Title: argS (Arginine--tRNA ligase), Rhizobium favelukesii

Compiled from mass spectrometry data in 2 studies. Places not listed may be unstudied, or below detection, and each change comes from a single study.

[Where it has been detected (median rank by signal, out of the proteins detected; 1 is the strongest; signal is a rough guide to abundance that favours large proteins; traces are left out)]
- cultured cells [rank 700 of 3300 (1 study)]

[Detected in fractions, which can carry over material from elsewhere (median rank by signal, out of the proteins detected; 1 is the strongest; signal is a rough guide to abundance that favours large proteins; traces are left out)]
- cultured cells, membranes [rank 220 of 2800 (1 study)]
- cultured cells, cytosol [rank 280 of 1800 (1 study)]